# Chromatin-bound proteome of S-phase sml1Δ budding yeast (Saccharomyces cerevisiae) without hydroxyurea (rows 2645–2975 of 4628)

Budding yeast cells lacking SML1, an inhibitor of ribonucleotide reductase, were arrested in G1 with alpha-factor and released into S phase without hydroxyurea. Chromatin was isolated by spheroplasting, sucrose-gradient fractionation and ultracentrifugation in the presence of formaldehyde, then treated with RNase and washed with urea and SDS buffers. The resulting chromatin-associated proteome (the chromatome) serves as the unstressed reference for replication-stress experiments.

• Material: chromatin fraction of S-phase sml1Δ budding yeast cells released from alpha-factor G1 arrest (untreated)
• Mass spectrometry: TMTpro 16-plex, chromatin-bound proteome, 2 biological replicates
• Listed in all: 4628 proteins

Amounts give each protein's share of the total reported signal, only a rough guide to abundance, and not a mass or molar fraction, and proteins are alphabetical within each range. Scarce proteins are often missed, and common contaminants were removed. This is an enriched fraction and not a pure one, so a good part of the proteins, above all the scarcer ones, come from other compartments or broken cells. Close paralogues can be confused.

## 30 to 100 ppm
gene	accession	name
AAD16	Q02895	Putative aryl-alcohol dehydrogenase AAD16
AEP1	P32493	ATPase expression protein 1, mitochondrial
AGP1	P25376	General amino acid permease AGP1
AIM10	P39965	Probable proline--tRNA ligase, mitochondrial
AIM45	Q12480	Probable electron transfer flavoprotein subunit alpha, mitochondrial
AIM46	P38885	Altered inheritance of mitochondria protein 46, mitochondrial
AIR2	Q12476	Protein AIR2
ALG11	P53954	GDP-Man:Man(3)GlcNAc(2)-PP-Dol alpha-1,2-mannosyltransferase
ALK1	P43633	Serine/threonine-protein kinase Haspin homolog ALK1
AME1	P38313	Inner kinetochore subunit AME1
ANB1	P19211	Eukaryotic translation initiation factor 5A-2
APS3	P47064	AP-3 complex subunit sigma
APT1	P49435	Adenine phosphoribosyltransferase 1
ARC18	Q05933	Actin-related protein 2/3 complex subunit 3
ARC40	P38328	Actin-related protein 2/3 complex subunit 1
ARF3	P40994	ADP-ribosylation factor 3
ARG3	P05150	Ornithine carbamoyltransferase
ART10	P18634	Arrestin-related trafficking adapter 10
ASI1	P54074	ERAD-associated E3 ubiquitin-protein ligase ASI1
ASP1	P38986	L-asparaginase 1
ATG13	Q06628	Autophagy-related protein 13
ATG20	Q07528	Autophagy-related protein 20
ATM1	P40416	Iron-sulfur clusters transporter ATM1, mitochondrial
BCK1	Q01389	Serine/threonine-protein kinase BCK1/SLK1/SSP31
BMH1	P29311	Protein BMH1
BMT6	Q12291	25S rRNA (uridine(2843)-N(3))-methyltransferase
BNA1	P47096	3-hydroxyanthranilate 3,4-dioxygenase
BNA2	P47125	Indoleamine 2,3-dioxygenase
BNA4	P38169	Kynurenine 3-monooxygenase
BNA5	Q05979	Kynureninase
BNI5	P53890	Bud neck protein 5
BPL1	P48445	Biotin--protein ligase
BUD8	P41698	Bud site selection protein 8
CAD1	P24813	AP-1-like transcription factor YAP2
CAF40	P53829	Protein CAF40
CDC1	P40986	Cell division control protein 1
CDC123	Q05791	Translation initiation factor eIF2 assembly protein
CDC34	P14682	Ubiquitin-conjugating enzyme E2-34 kDa
CDH1	P53197	APC/C activator protein CDH1
CEM1	P39525	3-oxoacyl-[acyl-carrier-protein] synthase homolog
CHS5	Q12114	Chitin biosynthesis protein CHS5
CIT3	P43635	Citrate synthase 3, mitochondrial
CKB1	P43639	Casein kinase II subunit beta
CNS1	P33313	Hsp70/Hsp90 co-chaperone CNS1
COG7	P53195	Conserved oligomeric Golgi complex subunit 7
COQ1	P18900	Hexaprenyl pyrophosphate synthase, mitochondrial
COQ11	Q05892	MIOREX complex component 2
COQ2	P32378	4-hydroxybenzoate polyprenyltransferase, mitochondrial
COX13	P32799	Cytochrome c oxidase subunit 13, mitochondrial
COX6	P00427	Cytochrome c oxidase subunit 6, mitochondrial
CPR5	P35176	Peptidyl-prolyl cis-trans isomerase D
CRG1	P38892	Probable S-adenosylmethionine-dependent methyltransferase CRG1
CRP1	P38845	Cruciform DNA-recognizing protein 1
CRT10	Q08226	Protein CRT10
CSA1	Q06616	CDC5 pindle pole body anchor protein 1
CSL4	P53859	Exosome complex component CSL4
CTK1	Q03957	CTD kinase subunit alpha
CTO1	P25616	Cold tolerance protein 1
CTR1	P49573	Copper transport protein CTR1
CTS1	P29029	Endochitinase
CTT1	P06115	Catalase T
CWC2	Q12046	Pre-mRNA-splicing factor CWC2
CYT2	Q00873	Holocytochrome-c1 synthase
DDI1	P40087	DNA damage-inducible protein 1
DET1	Q99288	Broad-range acid phosphatase DET1
DFR1	P07807	Dihydrofolate reductase
DJP1	P40564	DnaJ-like protein 1
DML1	Q03652	Protein DML1
DNF3	Q12674	Probable phospholipid-transporting ATPase DNF3
DUF1	Q99247	DUB-associated factor 1
DUO1	P53168	DASH complex subunit DUO1
DUS4	Q06063	tRNA-dihydrouridine(20a/20b) synthase [NAD(P)+]
DXO1	Q06349	Decapping and exoribonuclease protein 1
ECM30	Q06673	Protein ECM30
ECM31	P38122	3-methyl-2-oxobutanoate hydroxymethyltransferase
EFM2	P38347	Protein-lysine N-methyltransferase EFM2
EFM5	P53200	Protein-lysine N-methyltransferase EFM5
ELA1	P53861	Elongin-A
ELO2	P25358	Fatty acid elongase 2
ENT2	Q05785	Epsin-2
ERG12	P07277	Mevalonate kinase
ERG27	Q12452	3-keto-steroid reductase ERG27
ERG28	P40030	Ergosterol biosynthetic protein 28
ERG29	P40207	Ergosterol biosynthesis protein 29
ESC2	Q06340	Protein ESC2
FAR8	Q05040	Factor arrest protein 8
FIG1	P38224	Factor-induced gene 1 protein
FYV7	Q12247	rRNA-processing protein FYV7
GAA1	P39012	GPI transamidase component GAA1
GAP1	P19145	General amino-acid permease GAP1
GCG1	P32656	Glutathione-specific gamma-glutamylcyclotransferase
GDS1	P41913	Protein GDS1
GID7	P25569	GID complex subunit 7
GIR2	Q03768	Protein GIR2
GLN3	P18494	Nitrogen regulatory protein GLN3
GPA2	P10823	Guanine nucleotide-binding protein alpha-2 subunit
GPI10	P30777	GPI mannosyltransferase 3
GRH1	Q04410	GRASP65 homolog protein 1
GRX7	P38068	Monothiol glutaredoxin-7
GTB1	Q04924	Glucosidase 2 subunit beta
GTR2	P53290	GTP-binding protein GTR2
GUP1	P53154	Membrane-bound O-acyltransferase GUP1
GUT2	P32191	Glycerol-3-phosphate dehydrogenase, mitochondrial
GYP6	P32806	GTPase-activating protein GYP6
HAA1	Q12753	Transcriptional activator HAA1
HAP5	Q02516	Transcriptional activator HAP5
HCS1	P34243	DNA polymerase alpha-associated DNA helicase A
HDA1	P53973	Histone deacetylase HDA1
HEM14	P40012	Protoporphyrinogen oxidase
HIS6	P40545	1-(5-phosphoribosyl)-5-[(5-phosphoribosylamino)methylideneamino] imidazole-4-carboxamide isomerase
HLR1	Q04429	Protein HLR1
HOS1	Q12214	Histone deacetylase HOS1
HSE1	P38753	Class E vacuolar protein-sorting machinery protein HSE1
HST2	P53686	NAD-dependent protein deacetylase HST2
HUA2	Q12134	Protein HUA2
HYR1	P40581	Glutathione peroxidase-like peroxiredoxin HYR1
IBA57	P47158	Iron-sulfur cluster assembly factor IBA57, mitochondrial
IDS2	P46958	IME2-dependent-signaling protein
IMG2	P25642	Large ribosomal subunit protein mL49
INO1	P11986	Inositol-3-phosphate synthase
IRC21	Q04772	Increased recombination centers protein 21
IRC3	Q06683	Putative ATP-dependent helicase IRC3
IRE1	P32361	Serine/threonine-protein kinase/endoribonuclease IRE1
ISD11	Q6Q560	Protein ISD11
IVY1	Q04934	Protein IVY1
JLP2	P40206	Protein JLP2
KAR5	Q04746	Nuclear fusion protein KAR5
KEL2	P50090	Kelch repeat-containing protein 2
KIP2	P28743	Kinesin-like protein KIP2
KRE5	P22023	Killer toxin-resistance protein 5
LDB19	Q12502	Protein LDB19
LDH1	P38139	Lipid droplet hydrolase 1
LOT5	P34234	Protein LOT5
LRG1	P35688	Rho-GTPase-activating protein LRG1
LSB1	P53281	LAS seventeen-binding protein 1
LSM4	P40070	LSM complex subunit LSM4
MCA1	Q08601	Metacaspase-1
MDL1	P33310	ATP-dependent permease MDL1, mitochondrial
MGA2	P40578	Protein MGA2
MGE1	P38523	GrpE protein homolog, mitochondrial
MGR1	P25573	Mitochondrial inner membrane i-AAA protease supercomplex subunit MGR1
MHF2	Q3E829	Inner kinetochore subunit MHF2
MIL1	P43564	Probable lipase MIL1
MON1	P53129	Vacuolar fusion protein MON1
MPD2	Q99316	Protein disulfide isomerase MPD2
MPS1	P54199	Serine/threonine-protein kinase MPS1
MRI1	Q06489	Methylthioribose-1-phosphate isomerase
MRM1	P25270	rRNA methyltransferase 1, mitochondrial
MRP13	P12686	Small ribosomal subunit protein mS27
MRPL15	P36523	Large ribosomal subunit protein mL57
MRPL16	P38064	Large ribosomal subunit protein uL16m
MRPL22	P53881	Large ribosomal subunit protein uL22m
MRPL28	P36527	Large ribosomal subunit protein mL40
MRS4	P23500	Mitochondrial RNA-splicing protein MRS4
MRX4	Q12467	MIOREX complex component 4
MRX9	Q07349	MIOREX complex component 9
MSB4	Q12317	GTPase-activating protein MSB4
MSD1	P15179	Aspartate--tRNA ligase, mitochondrial
MSK1	P32048	Lysine--tRNA ligase, mitochondrial
MSR1	P38714	Arginine--tRNA ligase, mitochondrial
MSS11	Q03825	Transcription activator MSS11
MTR3	P48240	Exosome complex component MTR3
MUD1	P32605	U1 small nuclear ribonucleoprotein A
NAR1	P23503	Cytosolic Fe-S cluster assembly factor NAR1
NAT2	P37293	Putative N-terminal acetyltransferase 2
NCA2	Q12374	Nuclear control of ATPase protein 2
NEO1	P40527	Phospholipid-transporting ATPase NEO1
NGL2	Q03264	RNA exonuclease NGL2
NIF3	P53081	NGG1-interacting factor 3
NIT3	P49954	Omega-amidase NIT3
NOP19	P53317	Nucleolar protein 19
NRG1	Q03125	Transcriptional regulator NRG1
NSE5	Q03718	Non-structural maintenance of chromosome element 5
OCT1	P35999	Mitochondrial intermediate peptidase
OST1	P41543	Dolichyl-diphosphooligosaccharide--protein glycosyltransferase subunit 1
OTU1	P43558	Ubiquitin thioesterase OTU1
PAM16	P42949	Mitochondrial import inner membrane translocase subunit TIM16
PFK26	P40433	6-phosphofructo-2-kinase 1
PGM2	P37012	Phosphoglucomutase 2
PHA2	P32452	Probable prephenate dehydratase
PHO13	P19881	4-nitrophenylphosphatase
PHO91	P27514	Low-affinity phosphate transporter PHO91
PIH1	P38768	Protein interacting with Hsp90 1
PIN3	Q06449	[PSI+] inducibility protein 3
PKP2	P53170	[Pyruvate dehydrogenase (acetyl-transferring)] kinase 2, mitochondrial
POP2	P39008	Poly(A) ribonuclease POP2
POP5	P28005	Ribonuclease P/MRP protein subunit POP5
POP6	P53218	Ribonucleases P/MRP protein subunit POP6
PPH21	P23594	Serine/threonine-protein phosphatase PP2A-1 catalytic subunit
PPM1	Q04081	Leucine carboxyl methyltransferase 1
PPM2	Q08282	tRNA wybutosine-synthesizing protein 4
PPX1	P38698	Polyphosphatase
PRE6	P40303	Proteasome subunit alpha type-4
PRE7	P23724	Proteasome subunit beta type-6
PRP5	P21372	Pre-mRNA-processing ATP-dependent RNA helicase PRP5
PRS2	P38620	Ribose-phosphate pyrophosphokinase 2
PSD2	P53037	Phosphatidylserine decarboxylase proenzyme 2
PTC2	P39966	Protein phosphatase 2C homolog 2
PTR3	P43606	SPS-sensor component PTR3
PUF2	Q12221	mRNA-binding protein PUF2
PUS6	P53294	tRNA pseudouridine(31) synthase
PXP2	P47148	Peroxisomal protein 2
RAD1	P06777	DNA repair protein RAD1
RAD23	P32628	UV excision repair protein RAD23
RAD33	Q04231	DNA repair protein RAD33
RAD51	P25454	DNA repair protein RAD51
RDS1	P25611	Regulator of drug sensitivity 1
REI1	P38344	Cytoplasmic 60S subunit biogenesis factor REI1
RET3	P53600	Coatomer subunit zeta
REX2	P54964	Oligoribonuclease, mitochondrial
RGT1	P32862	Glucose transport transcription regulator RGT1
RIB1	P38066	GTP cyclohydrolase-2
RIM2	P38127	Mitochondrial pyrimidine nucleotide transporter RIM2
RKI1	Q12189	Ribose-5-phosphate isomerase
RKM3	P38222	Ribosomal lysine N-methyltransferase 3
RNH1	Q04740	Ribonuclease H
ROT2	P38138	Glucosidase 2 subunit alpha
ROY1	Q04847	Non-SCF-type F-box protein ROY1
RPA12	P32529	DNA-directed RNA polymerase I subunit RPA12
RPC11	Q04307	DNA-directed RNA polymerase III subunit RPC10
RPC19	P28000	DNA-directed RNA polymerases I and III subunit RPAC2
RPI1	P23250	Negative RAS protein regulator protein
RPP2A	P05319	Large ribosomal subunit protein P2A
RPS29B	P41058	Small ribosomal subunit protein uS14B
RRF1	P38771	Ribosome-recycling factor, mitochondrial
RRG1	Q12167	Required for respiratory growth protein 1, mitochondrial
RRP40	Q08285	Exosome complex component RRP40
RSM26	P47141	Small ribosomal subunit protein mS42
RXT3	Q07458	Transcriptional regulatory protein RXT3
SAM4	Q08985	Homocysteine S-methyltransferase 2
SBE2	P42223	Protein SBE2
SBH1	P52870	Protein transport protein SBH1
SCD5	P34758	Protein SCD5
SCW10	Q04951	Probable family 17 glucosidase SCW10
SDS23	P53172	Protein SDS23
SET5	P38890	Histone-lysine N-methyltransferase SET5
SFK1	P35735	Protein SFK1
SFM1	Q12314	Protein arginine N-methyltransferase SFM1
SFP1	P32432	Transcription factor SFP1
SGT2	Q12118	Small glutamine-rich tetratricopeptide repeat-containing protein 2
SHP1	P34223	UBX domain-containing protein 1
SHY1	P53266	Cytochrome oxidase assembly protein SHY1
SIW14	P53965	Inositol diphosphatase SIW14
SKP1	P52286	Suppressor of kinetochore protein 1
SKS1	Q12505	Serine/threonine-protein kinase SKS1
SLD3	P53135	DNA replication regulator SLD3
SLU7	Q02775	Pre-mRNA-splicing factor SLU7
SLX9	P53251	Ribosome biogenesis protein SLX9
SNX3	Q08826	Sorting nexin-3
SPC25	P40014	Kinetochore protein SPC25
SPC34	P36131	DASH complex subunit SPC34
SPE2	P21182	S-adenosylmethionine decarboxylase proenzyme
SRB7	P47822	Mediator of RNA polymerase II transcription subunit 21
SRC1	Q03707	Inner nuclear membrane protein SRC1
SRP14	P38985	Signal recognition particle subunit SRP14
SSM4	P40318	ERAD-associated E3 ubiquitin-protein ligase DOA10
SSN8	P47821	RNA polymerase II holoenzyme cyclin-like subunit
SSS1	P35179	Protein transport protein SSS1
STE6	P12866	Alpha-factor-transporting ATPase
STP4	Q07351	Zinc finger protein STP4
SUA5	P32579	Threonylcarbamoyl-AMP synthase
SUR7	P54003	Protein SUR7
SWA2	Q06677	Auxilin-like clathrin uncoating factor SWA2
SWM2	P40342	Nucleolar protein SWM2
SYC1	Q08553	Protein SYC1
TCD1	P38756	tRNA threonylcarbamoyladenosine dehydratase 1
TDA3	P38758	Putative oxidoreductase TDA3
TGS1	Q12052	Trimethylguanosine synthase
TIM21	P53220	Mitochondrial import inner membrane translocase subunit TIM21
TIM54	P47045	Mitochondrial import inner membrane translocase subunit TIM54
TMA7	Q3E764	Translation machinery-associated protein 7
TOA2	P32774	Transcription initiation factor IIA subunit 2
TPK1	P06244	cAMP-dependent protein kinase type 1
TPO1	Q07824	Polyamine transporter 1
TRP4	P07285	Anthranilate phosphoribosyltransferase
TRS65	P32893	Trafficking protein particle complex II-specific subunit 65
TRX2	P22803	Thioredoxin-2
TSR2	Q06672	Pre-rRNA-processing protein TSR2
TTI1	P36097	TEL2-interacting protein 1
UBX5	Q06682	UBX domain-containing protein 5
UBX7	P38349	UBX domain-containing protein 7
USA1	Q03714	U1 SNP1-associating protein 1
VAN1	P23642	Mannan polymerase I complex VAN1 subunit
VMA16	P23968	V-type proton ATPase subunit c''
VMA7	P39111	V-type proton ATPase subunit F
VPH2	P32341	Vacuolar ATPase assembly integral membrane protein VPH2
VPS3	P23643	Vacuolar protein sorting-associated protein 3
VPS64	Q03944	Vacuolar protein sorting-associated protein 64
VTC1	P40046	Vacuolar transporter chaperone complex subunit 1
WHI5	Q12416	G1-specific transcriptional repressor WHI5
XPT1	P47165	Xanthine phosphoribosyltransferase 1
YBR138C	P38277	Uncharacterized protein YBR138C
YCK1	P23291	Casein kinase I homolog 1
YDR248C	Q03786	Probable gluconokinase
YDR514C	Q04408	Uncharacterized protein YDR514C
YDR541C	Q03049	Putative uncharacterized oxidoreductase YDR541C
YEH2	Q07950	Sterol esterase 2
YEL043W	P32618	Uncharacterized protein YEL043W
YEN1	P40028	Holliday junction resolvase YEN1
YER130C	P39959	Zinc finger protein YER130C
YET3	Q07451	Endoplasmic reticulum transmembrane protein 3
YGL140C	P53120	Uncharacterized membrane protein YGL140C
YGL185C	P53100	Putative 2-hydroxyacid dehydrogenase YGL185C
YHP1	Q04116	Homeobox protein YHP1
YHR033W	P38690	Uncharacterized protein YHR033W
YHR122W	P38829	MIP18 family protein YHR122W
YIM1	P28625	Protein YIM1
YJL049W	P47048	Uncharacterized protein YJL049W
YJU2	P28320	Splicing factor YJU2
YLR345W	Q06137	Putative 6-phosphofructo-2-kinase/fructose-2,6-bisphosphatase YLR345W
YLR361C-A	Q3E795	Uncharacterized protein YLR361C-A
YML020W	Q03722	Uncharacterized protein YML020W
YML096W	Q04489	Asparagine synthetase domain-containing protein YML096W
YMR295C	Q03559	Uncharacterized protein YMR295C
YNK1	P36010	Nucleoside diphosphate kinase
YNL108C	P53929	Uncharacterized protein YNL108C
YNR040W	P53736	Uncharacterized protein YNR040W
YOR131C	Q12486	Uncharacterized hydrolase YOR131C
YOR283W	Q12040	Broad-specificity phosphatase YOR283W
YOR342C	Q12182	Uncharacterized protein YOR342C
YPD1	Q07688	Phosphorelay intermediate protein YPD1
YPK9	Q12697	Vacuolar cation-transporting ATPase YPK9
YPL039W	Q03080	Uncharacterized protein YPL039W
YPL068C	Q02749	Uncharacterized protein YPL068C
YPR089W	O13585	Dilute domain-containing protein YPR089W
YPT7	P32939	Ypt/Rab-type GTPase YPT7
YRA2	P36036	RNA annealing protein YRA2
YRB2	P40517	Ran-specific GTPase-activating protein 2
YSA1	Q01976	ADP-ribose pyrophosphatase
ZDS2	P54786	Protein ZDS2
ZRT1	P32804	Zinc-regulated transporter 1